## 4-Methylcatechol

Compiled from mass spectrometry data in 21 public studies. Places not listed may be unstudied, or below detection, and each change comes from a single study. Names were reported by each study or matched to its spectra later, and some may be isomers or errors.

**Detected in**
feces (Homo sapiens) | 3 studies
urine (Homo sapiens) | 2 studies
milk (Capra hircus) | 1 study
blood serum (Homo sapiens) | 1 study
jejunum lumen (Homo sapiens) | 1 study
blood plasma (Homo sapiens) | 1 study
intestinal lumen (Homo sapiens) | 1 study
stool (Homo sapiens) | 1 study
vitreous humor (Homo sapiens) | 1 study
blood serum (Macaca fascicularis) | 1 study
hepatic portal vein serum (Macaca fascicularis) | 1 study
blood serum (Mus musculus) | 1 study
blood serum (Mus musculus with Bacteroides thetaiotaomicron with Collinsella aerofaciens with Eubacterium rectale with Parabacteroides distasonis with Edwardsiella tarda) | 1 study
blood serum (Mus musculus with Bacteroides thetaiotaomicron with Collinsella aerofaciens with Eubacterium rectale with Parabacteroides distasonis with Edwardsiella tarda with Clostridium sporogenes) | 1 study
blood serum (Mus musculus with Bacteroides thetaiotaomicron) | 1 study
blood serum (Mus musculus with Clostridium sporogenes) | 1 study
blood serum (Mus musculus with Anaerostipes sp.) | 1 study
blood serum (Mus musculus with Citrobacter portucalensis) | 1 study
urine (Mus musculus) | 1 study
urine (Mus musculus with Bacteroides thetaiotaomicron with Collinsella aerofaciens with Eubacterium rectale with Parabacteroides distasonis with Edwardsiella tarda) | 1 study
urine (Mus musculus with Bacteroides thetaiotaomicron with Collinsella aerofaciens with Eubacterium rectale with Parabacteroides distasonis with Edwardsiella tarda with Clostridium sporogenes) | 1 study
urine (Mus musculus with Bacteroides thetaiotaomicron) | 1 study
urine (Mus musculus with Clostridium sporogenes) | 1 study
liver (Mus musculus) | 1 study
hypothalamus neurons (Mus musculus) | 1 study
blood plasma (Mus musculus) | 1 study
hippocampus (Rattus norvegicus) | 1 study
urine (Rattus norvegicus) | 1 study
cerebral cortex (Rattus norvegicus) | 1 study
feces (microbial community with Homo sapiens) | 1 study

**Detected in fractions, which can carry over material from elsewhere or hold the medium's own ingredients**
culture medium (Homo sapiens) | 1 study

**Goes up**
high-fat diet vs chow diet — portal vein plasma of male C57BL/6J mice — 2-fold (n=7)

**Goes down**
exclusive enteral nutrition diet vs omnivore diet — stool of healthy adult volunteers — 2.2-fold (n=10)
Cox10 knockout vs Cox10 floxed control — liver of adult mice with AAV-mediated hepatocyte Cox10 deletion or floxed controls — 2.5-fold (n=5)
last week before death vs more than 12 weeks before death — urine of patients with lung cancer — 3.1-fold (n=26)